**Candida albicans XYL2 – L-iditol 2-dehydrogenase**

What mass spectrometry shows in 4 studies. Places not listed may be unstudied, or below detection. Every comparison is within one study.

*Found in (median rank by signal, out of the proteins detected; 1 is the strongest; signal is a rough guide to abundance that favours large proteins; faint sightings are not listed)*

* cultured cells — no. 320 of 3600 (3 studies, 260 to 370)
* bone marrow-derived macrophages (Mus musculus with Candida albicans) — no. 920 of 9300 (1 study)

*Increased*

* gid5 deletion vs wild type [Candida albicans cells]: 1.6-fold (n=3)